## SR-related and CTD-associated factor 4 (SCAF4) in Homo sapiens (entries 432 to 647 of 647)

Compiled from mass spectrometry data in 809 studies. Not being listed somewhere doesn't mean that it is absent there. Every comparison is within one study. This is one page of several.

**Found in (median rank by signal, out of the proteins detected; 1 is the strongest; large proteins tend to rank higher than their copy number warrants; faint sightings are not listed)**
  brain endothelial cells	no. 4100 of 8500 (1 study)
  bone marrow mesenchymal stem cells	no. 3800 of 7100 (1 study)
  HFF-1 cells (Homo sapiens with Human betaherpesvirus 5)	no. 3200 of 5100 (1 study)
  kidney endothelial cells	no. 4200 of 8500 (1 study)
  RCC4 cells	no. 3600 of 6300 (1 study)
  TT cells	no. 4100 of 8100 (1 study)
  EGI-1 cells	no. 3500 of 5800 (1 study)
  HCCLM3 cells	no. 3500 of 5800 (1 study)
  esophagus	no. 3500 of 6000 (1 study)
  Huh1 cells	no. 3500 of 5900 (2 studies, 2200 to 4800)
  skin organoid epidermis	no. 3800 of 7100 (1 study)
  A375R cells	no. 3400 of 5600 (1 study)
  lung tumor	no. 3800 of 6800 (2 studies, 2800 to 4700)
  breast	no. 3700 of 6600 (2 studies, 2500 to 5000)
  liver	no. 3500 of 5700 (6 studies, 2400 to 3900)
  skin	no. 3300 of 5000 (2 studies, 2900 to 3600)
  stem cell-derived islets	no. 3200 of 4700 (1 study)
  pancreatic islets	no. 3900 of 6900 (1 study)
  enteroids	no. 3800 of 6300 (1 study)
  tumor pericytes	no. 3600 of 5600 (1 study)
  SNU-423 cells	no. 3900 of 6600 (1 study)
  iPSC-derived astrocytes	no. 4000 of 6900 (3 studies, 1700 to 4200)
  Huh7 cells (Homo sapiens with SARS coronavirus)	no. 3900 of 6500 (1 study)
  SCaBER cells	no. 3600 of 5400 (1 study)
  anterior lens capsule	no. 3600 of 5500 (1 study)
  pericytes (Homo sapiens with Severe acute respiratory syndrome coronavirus 2)	no. 3900 of 6500 (1 study)
  cerebral organoids	no. 4200 of 7200 (4 studies, 2900 to 4400)
  pericytes	no. 4000 of 6500 (1 study)
  microglia	no. 4200 of 7200 (1 study)
  intestinal organoid monolayers (Homo sapiens with microbial community)	no. 3900 of 6300 (1 study)
  placenta barrier model	no. 4100 of 7000 (1 study)
  IMR-90 cells	no. 4300 of 7500 (1 study)
  H460 cells	no. 4000 of 6500 (1 study)
  liver endothelial cells	no. 4600 of 8400 (1 study)
  pericytes (Homo sapiens with Human immunodeficiency virus 1 with Severe acute respiratory syndrome coronavirus 2)	no. 4000 of 6500 (1 study)
  colon goblet cells	no. 4100 of 6800 (1 study)
  prostate cancer cells	no. 4600 of 8400 (2 studies, 3500 to 5700)
  OECM-1 cells	no. 4100 of 6700 (1 study)
  cardiac endothelial cells	no. 4600 of 8400 (1 study)
  Hs 578T cells	no. 3800 of 5600 (2 studies, 3700 to 4000)
  osteoblasts	no. 4300 of 7100 (1 study)
  LS174T cells	no. 3900 of 6000 (1 study)
  prostate cancer organoids	no. 4300 of 7100 (1 study)
  A549-ACE2 cells (Homo sapiens with Severe acute respiratory syndrome-related coronavirus)	no. 3900 of 5700 (1 study)
  lung adenocarcinoma cells	no. 4300 of 7100 (2 studies, 2700 to 5900)
  EA.hy926 cells	no. 4600 of 7900 (2 studies, 3300 to 5800)
  jejunal enteroids	no. 4200 of 6700 (1 study)
  LS1034 cells	no. 4700 of 7900 (1 study)
  blood outgrowth endothelial cells	no. 4900 of 8300 (1 study)
  jejunal enterocytes	no. 4200 of 6200 (1 study)
  LNCaP AI cells	no. 4400 of 6700 (1 study)
  cholangiocytes	no. 4700 of 7500 (1 study)
  head and neck squamous cell carcinoma tumor	no. 5300 of 9200 (1 study)
  giant cell tumor of bone cells	no. 4800 of 7000 (1 study)
  iPSC-derived dopaminergic neurons	no. 5900 of 8800 (1 study)

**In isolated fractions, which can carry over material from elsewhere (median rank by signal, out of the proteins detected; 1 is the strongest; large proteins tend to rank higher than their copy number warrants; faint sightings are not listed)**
  HEK293 cells, exported nanoparticle-condensate complexes	no. 380 of 2500 (1 study)
  HEK293 cells, nucleoplasm	no. 520 of 4000 (1 study)
  KBM-7 cells, chromatin	no. 470 of 3200 (1 study)
  Huh7 cells, nucleus	no. 590 of 4200 (1 study)
  HEK293F cells, nucleus	no. 760 of 5100 (1 study)
  fibroblasts, nucleus	no. 910 of 6600 (1 study)
  fibroblasts, nucleus (Homo sapiens with Murine respirovirus)	no. 940 of 6600 (1 study)
  MDS-L cells, nucleus	no. 580 of 2400 (1 study)
  HAP1 cells, nucleus	no. 620 of 2400 (1 study)
  HEK293 cells, Sarkosyl-soluble fraction	no. 810 of 3300 (1 study)
  HCT116 cells, nucleus	no. 690 of 2300 (1 study)
  SU-DHL-5 cells, chromatin	no. 950 of 3400 (1 study)
  BEAS-2B cells, nucleus	no. 1000 of 3600 (1 study)
  iPSC-derived cardiac fibroblast matrix, decellularized extracellular matrix	no. 1300 of 5700 (1 study)
  foreskin fibroblasts, nucleus	no. 1200 of 4500 (1 study)
  HBEC34-KT cells, culture medium	no. 1300 of 5000 (1 study)
  engineered vascular tissue, ECM-enriched extract (guanidine)	no. 2200 of 7800 (1 study)

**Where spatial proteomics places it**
  nucleus	U2OS cells, NCI-H1568 cells, NCI-H1975 cells, NCI-H2009 cells, NCI-H727 cells, Flp-In 293 cells, liver, HEK293 cells, SGBS adipocytes, SGBS preadipocytes, THP-1 cells, iNeurons, CFBE41o- cells

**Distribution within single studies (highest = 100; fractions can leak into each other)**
  embryoid bodies 100, induced pluripotent stem cells 67, foreskin fibroblasts 51
  UT-7 cells 100, ML-2 cells 73, THP-1 cells 66, OCI-AML3 cells 66, down to SKM-1 cells 39
  SK-MEL-3 cells 100, RPMI-7951 cells 88, SK-MEL-1 cells 76, A375 cells 75, down to G-361 cells 33
  COR-L24 cells 100, KYSE-270 cells 84, SU.86.86 cells 66, TT cells 18
  embryonic stem cells 100, 2102Ep cells 80, foreskin fibroblasts 24
  HEK293T cells 100, RPE1 cells 68, HCT116 cells 52, U2OS cells 51
  Hep3B cells 100, PLC/PRF/5 cells 93, HuH-6 cells 90, HepG2 cells 76, down to SNU-387 cells 27
  Jurkat cells 100, K562 cells 99, LPS141 cells 88, SK-MEL-2 cells 70, down to SK-MEL-147 cells 32
  MIA PaCa-2 cells 100, SW1990 cells 98, PANC-1 cells 89, HPAC cells 59, down to Panc 10.05 cells 25
  Hep3B cells 100, PLC/PRF/5 cells 93, PH5CM-LTb1 cells 90, Huh-6 cells 89, down to SNU-387 cells 27
  fractions of neural stem cells: nucleus 100, whole 21, cytosol 12

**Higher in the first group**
  adrenocortical tumour vs normal adrenal tissue — adrenal gland tissue from children — 1.5× (n=32)
  SARS-CoV-2 infection vs mock — primary human brain astrocytes cultured from healthy cortical tissue — 1.7× (n=3)
  Plasmax vs DMEM culture medium — human CRL-1620 brain cancer cells — quantified only in Plasmax (n=3)
  Plasmax vs EMEM culture medium — human CRL-1620 brain cancer cells — quantified only in Plasmax (n=3)
  embryoid bodies vs iPSCs — embryoid bodies differentiated from human hi12 iPSCs vs human hi12 induced pluripotent stem cells — 1.4× (n=3)
  HCMV infection (72 h) vs mock, in wild-type cells — human HFF-1 foreskin fibroblasts — 1.7× (n=4)
  HCMV infection (72 h) vs mock, in ZAP knockout cells — human HFF-1 foreskin fibroblasts — 1.7× (n=4)
  ATG12 knockout vs wild type — day-12 induced neurons derived from human H9 embryonic stem cells — 1.4× (n=3)
  iPSC 201B7 vs parental dermal fibroblasts — human induced pluripotent stem cells 201B7 vs human dermal fibroblasts HDF1388 in culture — 2.2× (n=3)
  HSV-1 (MOI 1, 5 days) vs mock infection — human iPSC-derived (KOLF2.1J) neurons differentiated for 21 days — 1.6× (n=3)
  day 7 of differentiation vs day 0 iPSCs — human Ff-I01 iPSCs differentiated into hepatocyte-like cells in 2D culture — 1.4× (n=3)
  activation for 6 h vs unstimulated — human Jurkat T cells — 1.6× (n=3)
  activation for 18 h vs unstimulated — human Jurkat T cells — 1.6× (n=3)
  hepatocellular carcinoma tumor vs adjacent non-tumor tissue — liver tissue from patients with hepatocellular carcinoma — 1.8× (n=124)
  NEDD4 siRNA knockdown vs control siRNA — human MDA-MB-231 breast cancer cells — 1.4× (n=3)
  5 uM brequinar (7 days) vs DMSO — human PaTu-8902 pancreatic cancer cells — 1.4× (n=3)
  FB23-2 (8 µM, 24 h) vs DMSO — patient-derived SU-DIPGXIII diffuse midline glioma cells — 1.6× (n=3)
  MZ1-resistant vs parental — human SUM159 breast cancer cells — 1.6× (n=4)
  oxaliplatin vs untreated, both with OGT knockdown — human SW620 colorectal cancer cells — 4.9× (n=3)

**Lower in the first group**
  22Rv1 prostate cancer cells vs benign RWPE-1 cells, both in MEM — human 22Rv1 prostate cancer cells vs human RWPE-1 benign prostate epithelial cells — 1.6× (n=3)
  EBV infection (4 days) vs uninfected — primary B cells isolated from human peripheral blood and cultured — 2× (n=3)
  EBV infection (7 days) vs uninfected — primary B cells isolated from human peripheral blood and cultured — 2.1× (n=3)
  EBV infection (14 days) vs uninfected — primary B cells isolated from human peripheral blood and cultured — 2.3× (n=3)
  EBV infection (28 days) vs uninfected — primary B cells isolated from human peripheral blood and cultured — 2.6× (n=3)
  96 h after BCR stimulation vs before stimulation — primary chronic lymphocytic leukemia B cells from peripheral blood of patients, cultured ex vivo — 1.8× (n=6)
  cortical organoids (IDMA medium) vs undifferentiated iPSCs — 10-week cortical organoids differentiated from human induced pluripotent stem cells vs human induced pluripotent stem cells (UCLiOO017-A-1 line) — 2.1× (n=3)
  cortical organoids (BrainPhys medium) vs undifferentiated iPSCs — 10-week cortical organoids differentiated from human induced pluripotent stem cells vs human induced pluripotent stem cells (UCLiOO017-A-1 line) — 2.1× (n=3)
  rosiglitazone vs solvent control — adipocytes differentiated in culture from stromal vascular fraction cells of human subcutaneous adipose tissue — 1.7× (n=7)
  HSV-1 RF (3 h) vs mock — nuclear fraction of primary human foreskin fibroblasts — 1.6× (n=3)
  cysteine-free medium vs complete medium (24 h) — human HEK293T cells — 1.7× (n=4)
  MG132 vs DMSO in cysteine-free medium — human HEK293T cells — 1.6× (n=4)
  replicative senescent vs proliferative — NP-40-insoluble fraction of human IMR90 lung fibroblasts — 1.8× (n=4)
  replicative senescent vs proliferative, both ATP-supplemented — NP-40-insoluble fraction of human IMR90 lung fibroblasts — 1.7× (n=4)
  9 days of differentiation vs undifferentiated iPSCs — human iPSC-derived NGN2-induced glial-free excitatory neurons (igNeurons) differentiated from iPSCs — 1.7× (n=3)
  day 40 neurons vs undifferentiated iPSCs — human iPSC-derived NGN2-induced glial-free excitatory neurons (igNeurons) differentiated from iPSCs — 2.4× (n=3)
  pro-fibrotic conditions (no bFGF, higher seeding density) vs control (bFGF) — decellularized extracellular matrix deposited by iPSC-derived cardiac fibroblasts — 2.2× (n=3)
  day 60 vs day 5 of maturation, wild type — human iPSC-derived cardiomyocytes — 4× (n=3)
  day 60 vs day 5 of maturation, cTnC D65A mutant — human iPSC-derived cardiomyocytes — 3.2× (n=3)
  iPSC-derived endothelial cells (day 21) vs undifferentiated iPSCs — human iPSC-derived endothelial cells vs human induced pluripotent stem cells — 2.2× (n=3)
  day 14 of neuronal differentiation vs undifferentiated iPSCs — human KOLF2.1J iPSCs differentiated into neurons in culture — 1.6× (n=5)
  day 21 of neuronal differentiation vs undifferentiated iPSCs — human KOLF2.1J iPSCs differentiated into neurons in culture — 1.9× (n=5)
  day 28 of neuronal differentiation vs undifferentiated iPSCs — human KOLF2.1J iPSCs differentiated into neurons in culture — 1.6× (n=5)
  heat shock (0 h recovery) vs mock shock — NP-40-soluble proteins of human K562 cells — 1.3× (n=3)
  MYLIP knockdown vs non-targeting control — lysosomes isolated by Lyso-IP from human K562 CRISPRi cells (total lysosomal extract) — 1.5× (n=3)
  ATP6V1E1 knockdown vs non-targeting control — lysosomes isolated by Lyso-IP from human K562 CRISPRi cells (total lysosomal extract) — 2.2× (n=3)
  differentiation day 4 (96 h) vs proliferating myoblasts (day -1) — immortalized human KM155C25 skeletal muscle satellite cells — 1.4× (n=3)
  LNCaP prostate cancer cells vs benign RWPE-1 cells, both in MEM — human LNCaP prostate cancer cells vs human RWPE-1 benign prostate epithelial cells — 2× (n=3)
  classical Hodgkin lymphoma cells vs germinal centre B cells — laser-microdissected cells from FFPE lymph node tissue of a patient with composite lymphoma — 2.2× (n=4, technical repeats)
  classical Hodgkin lymphoma cells vs small lymphocytic lymphoma cells — laser-microdissected cells from FFPE lymph node tissue of a patient with composite lymphoma — 2.4× (n=4, technical repeats)
  palbociclib (7 days) vs DMSO, in serum-containing medium — human MDA-MB-231 breast cancer cells — 2.1× (n=2)
  palbociclib (7 days) vs DMSO, serum-free medium for the last 24 h — human MDA-MB-231 breast cancer cells — 2.1× (n=3)
  IGF1 supplementation vs none, day 9 of differentiation — primary human myotubes differentiated in culture from skeletal muscle myoblasts in serum-free medium — 1.9× (n=4)
  day 10 vs day 1 of differentiation, with IGF1 — primary human myotubes differentiated in culture from skeletal muscle myoblasts in serum-free medium — 2.1× (n=4)
  wheldone (1 µM, 24 h) vs DMSO — human OV231 ovarian cancer cells — 1.5× (n=3)
  day 59 duct-like organoids vs day 13 pancreatic progenitors — pancreatic cells differentiated in vitro from human embryonic stem cell line HUES8 — 1.4× (n=3)
  day 8 vs day 0 of neuronal induction, 2D culture — human ReNcell neural stem cells differentiated into neurons — 1.5× (n=2)
  day 18 vs day 0 of neuronal induction, 2D culture — human ReNcell neural stem cells differentiated into neurons — 1.8× (n=2)
  palbociclib 6 days vs 2 days — human RPE1 cells arrested in G1 with palbociclib — 1.4× (n=3)
  palbociclib alone (enlarged) vs palbociclib plus Torin1 for 6 days — human RPE1 cells arrested in G1 with palbociclib — 1.4× (n=3)
  enlarged cells vs contact-inhibited cells, both in palbociclib for 6 days — human RPE1 cells arrested in G1 with palbociclib — 1.3× (n=3)
  10 µM TCBPS vs DMSO (8 days) — in vitro differentiated human SGBS adipocytes — 1.6× (n=4)
  FT671 vs DMSO, undifferentiated — human SH-SY5Y neuroblastoma cells — 1.5× (n=3)
  etoposide-resistant WERI-ETOR vs parental WERI-RB1 — human WERI-RB1 retinoblastoma cells — 1.5× (n=5)
  aging vs control — human WI-38 fibroblast cells — 2.2×

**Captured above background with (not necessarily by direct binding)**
  anti-SND1 pull-down vs IgG, uninfected cells — co-immunoprecipitations from human A549-ACE2 cells — 3.6× (n=2)
  TCL1A antibody pull-down vs IgG isotype control — immunoprecipitates from human chronic lymphocytic leukemia cells vs immunoprecipitates from human B-cell lysates — quantified only in CLL TCL1A IP (n=3)
  BirA*-CAPAM pull-down vs BirA* alone — streptavidin BioID pull-downs from human HEK293 T-REx Flp-In cells — 2.1× (n=3)
  BirA*-CAPAM pull-down vs NLS-BirA* — streptavidin BioID pull-downs from human HEK293 T-REx Flp-In cells — 2.9× (n=3)
  BirA-ADAR1 p110 EAA mutant vs BirA-GFP, untreated — BioID proximity-labeling pull-downs from human Flp-In T-REx 293 cells — quantified only in p110 EAA untreated (n=3)
  BirA-ADAR1 p110 EAA mutant vs BirA-GFP, both interferon alpha 2a treated — BioID proximity-labeling pull-downs from human Flp-In T-REx 293 cells — quantified only in p110 EAA IFN (n=3)
  RNA4.9 sense probe vs antisense probe — lncRNA RAP-MS pull-downs from human foreskin fibroblasts lytically infected with HCMV Toledo — quantified only in RNA4.9 sense (n=2)
  anti-FLAG (FLAG-TCF7L1) pull-down vs IgG control — chromatin immunoprecipitates from doxycycline-induced human H9-TCF7L1 embryonic stem cells — quantified only in FLAG-TCF7L1 (n=3)
  EYA4-APEX vs cytosolic APEX — APEX proximity-labelling streptavidin pull-downs from human HEK293 cells expressing mu-opioid receptor — 5.4× (n=3)
  tLT330-BirA*Flag pull-down vs BirA*Flag alone — streptavidin pull-downs from human HEK293 cells — 3.3× (n=3)
  AMP-Rlig1 pull-down vs bead control, unstressed cells — pull-downs with recombinant AMP-Rlig1 from lysates of human HEK293 Rlig1-knockout cells vs pull-downs with beads alone from lysates of human HEK293 Rlig1-knockout cells — 16× (n=3)
  GlcNAz labeling vs no GlcNAz — GlcNAz click-chemistry pull-downs from human HEK293T cells — 6.2× (n=3)
  BioID-Myc-EYA4 pull-down vs BioID-Myc alone — streptavidin pull-downs of biotinylated proteins from human HEK293T cells expressing BioID-Myc constructs — 3.7× (n=4)
  TurboID-FOXD1 pull-down vs TurboID alone — streptavidin pull-downs from human 293T cells expressing TurboID — quantified only in FOXD1 bait (n=3)
  TurboID-FOXN4 pull-down vs TurboID alone — streptavidin pull-downs from human 293T cells expressing TurboID — quantified only in FOXN4 bait (n=3)
  TRMT112-BirA* pull-down vs eGFP-BirA* — BioID streptavidin pull-downs from human HEK293T cells — 2.7× (n=5)
  3xFLAG-DIDO3 ΔN pull-down vs empty vector — anti-FLAG pull-downs from human HEK293T cells transiently transfected with 3xFLAG constructs — 3× (n=3)
  Flag-YTHDC1 pull-down vs empty vector pull-down — anti-FLAG pull-downs from human HEK293T cells — 3.6× (n=3)
  SRSF7-GFP pull-down vs GFP alone, both with DMSO-free untreated cells — anti-GFP pull-downs from human MDA-MB-231 cells expressing SRSF7-GFP vs anti-GFP pull-downs from human MDA-MB-231 cells expressing GFP — 3.7× (n=4)
  nuclear HSL immunoprecipitation vs IgG control — nuclear anti-HSL immunoprecipitates from human preadipocytes vs nuclear anti-IgG immunoprecipitates from human preadipocytes — quantified only in HSL IP (n=3)
  poly(I:C) vs poly(C) — nucleic acid affinity pull-downs from lysates of human THP-1 cells — 9.9× (n=4)
  HA-RPB3 pull-down vs untagged control pull-down — anti-HA pull-downs of the chromatin fraction from human U2OS SPT6-AID cells — 2× (n=3)
  TurboID-TAp53β pull-down vs TurboID alone — streptavidin pull-downs from human U2OS Flp-In T-REx cells expressing TurboID fusions, induced with tetracycline for 24 h — quantified only in TAp53β (n=3)
  TurboID-Δ133p53β pull-down vs TurboID alone — streptavidin pull-downs from human U2OS Flp-In T-REx cells expressing TurboID fusions, induced with tetracycline for 24 h — quantified only in Δ133p53β (n=3)
  TurboID-Δ40p53α pull-down vs TurboID alone — streptavidin pull-downs from human U2OS Flp-In T-REx cells expressing TurboID fusions, induced with tetracycline for 24 h — quantified only in Δ40p53α (n=3)

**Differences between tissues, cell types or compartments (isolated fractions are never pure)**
  embryonal carcinoma cells vs foreskin fibroblasts — Homo sapiens — 3.4× higher (n=3)
  blood outgrowth endothelial cells vs umbilical vein endothelial cells, both untreated — Homo sapiens — 1.6× lower (n=3)
  nucleus vs cytosol, resting cells — Homo sapiens CD4+ T cells — 8.7× higher (n=3)
  nucleus vs cytoplasm in mock-infected cells — Homo sapiens cultured cells — 16× higher (n=4)
  embryonic stem cells vs foreskin fibroblasts — Homo sapiens — 4.1× higher (n=3)
  fibroblasts vs iPSCs — Homo sapiens — 1.3× lower (n=3)
  foreskin fibroblasts vs H9 embryonic stem cells — Homo sapiens — 1.3× lower (n=3)
  nuclear vs cytoplasmic fraction, mock-infected — Homo sapiens foreskin fibroblasts — 7.7× higher (n=3)
  HCT116 vs HCT15 cells, both with BSA vehicle — Homo sapiens — 2.1× lower (n=6)
  nuclear fraction vs cytoplasmic fraction — Homo sapiens HEK293F cells — 8× higher (n=4)
  microsomes vs cell lysate — human HEK293T cells expressing cleavable epitope-tagged REEP5 — 1.3× lower (n=3)
  microsomes vs cell lysate — human HEK293T cells expressing cleavable epitope-tagged SEC61b — 1.9× lower (n=3)
  HUVECs vs iPSCs — Homo sapiens — 2.5× lower (n=3)
  neurites vs somata, wild-type ZNF804A — Homo sapiens iPSC-derived cortical neurons — 2.7× lower (n=5)
  KURAMOCHI vs NIHOVCAR3 cells — Homo sapiens — 2× lower (n=6)
  CD44-negative GLAST-negative oligodendrocyte-like cells vs CD44-positive GLAST-positive astrocyte-like cells — sorted cells of the IDH1-mutant astrocytoma-derived line LGG275 after growth factor withdrawal — 2× higher (n=3)
  nucleus vs whole cell input — human neural stem cells — 4.1× higher (n=4)
  nucleus vs cytosol — human neural stem cells — 7.5× higher (n=4)
  RKO cells vs iPSCs — Homo sapiens — 1.5× higher (n=3)
  skull vs pelvis — Homo sapiens — 1.9× lower (n=15)
  skull vs vertebra — Homo sapiens — 1.9× lower (n=15)

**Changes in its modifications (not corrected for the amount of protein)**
  K1072 acetylation (O95104): KANSL2 knockout vs wild type — human JJN3 multiple myeloma cells — 1.8× higher (n=4)
  K425 acetylation (O95104): HDAC3 knockout with catalytically inactive HDAC3 vs wild type — human HAP1 cells — 1.5× higher (n=3)
  S1004 phosphorylation (O95104): 8 days vs 0 min of differentiation — human pluripotent stem cells differentiating into cerebral organoids — 1.4× lower (n=4)
  S1004 phosphorylation (O95104): LB-100 (4 µM, 12 h) vs untreated — human SW-480 colorectal adenocarcinoma cells — 3.3× higher (n=4)
  S1063 phosphorylation (O95104): 8 days vs 0 min of differentiation — human pluripotent stem cells differentiating into cerebral organoids — 1.5× higher (n=4)
  S154 phosphorylation (O95104): prostaglandin E2 vs untreated — human primary CD8+ T cells — 2.6× lower (n=5)
  S154 phosphorylation (O95104): cisplatin for 24 h vs untreated, V5 control cells — human OVCAR5 ovarian cancer cells — 2.1× lower (n=4)
  S154 phosphorylation (O95104): cisplatin for 24 h vs untreated, V5-CT45 cells — human OVCAR5 ovarian cancer cells — 1.7× lower (n=4)
  S154 phosphorylation (O95104): 2 µM rosiglitazone vs solvent control — differentiated human SGBS adipocytes at day 12 — 1.9× lower (n=4)
  S154 phosphorylation (O95104): SCF (8 min) vs untreated — human skin-derived mast cells cultured from skin — 1.9× higher (n=3)
  S154 phosphorylation (O95104): SCF (8 min) vs untreated — human skin-derived mast cells cultured from foreskin tissue — 1.9× higher (n=3)
  S154 phosphorylation (O95104): LB-100 (4 µM, 12 h) vs untreated — human SW-480 colorectal adenocarcinoma cells — 4.2× lower (n=4)
  S429 phosphorylation (O95104): 30 min anti-IgM stimulation vs unstimulated, both with DMSO solvent — human BL-2 Burkitt lymphoma cells — 1.4× higher (n=2)
  S656 phosphorylation (O95104): 30 min anti-IgM stimulation vs unstimulated, both with DMSO solvent — human BL-2 Burkitt lymphoma cells — 1.5× higher (n=2)
  S656 phosphorylation (O95104): 10% serum (10 min) vs untreated — human cardiac myocytes (HCM) in culture — 1.8× higher (n=4)
  S656 phosphorylation (O95104): cisplatin for 24 h vs untreated, V5 control cells — human OVCAR5 ovarian cancer cells — 2.3× higher (n=4)
  S656 phosphorylation (O95104): cisplatin for 24 h vs untreated, V5-CT45 cells — human OVCAR5 ovarian cancer cells — 2.1× higher (n=4)
  T236 phosphorylation (O95104): vvDD-IL2 vaccinia virus infection vs mock — human PANC-1 pancreatic carcinoma cells — 1.5× lower (n=4)
  T237 phosphorylation (O95104): DYRK1B-SFB overexpression (doxycycline, 36 h) vs DYRK1B control line — human RPE1 epithelial cells — 2× lower (n=2)
  T237 phosphorylation (O95104): DYRK1A(WT)-SFB overexpression vs parental — human RPE-1 retinal pigment epithelial cells — 1.8× lower (n=4)
  T237 phosphorylation (O95104): kinase-dead DYRK1A(K188R)-SFB vs wild-type DYRK1A-SFB overexpression — human RPE-1 retinal pigment epithelial cells — 1.6× higher (n=4)
  T237 phosphorylation (O95104): LB-100 (4 µM, 12 h) vs untreated — human SW-480 colorectal adenocarcinoma cells — 1.5× higher (n=4)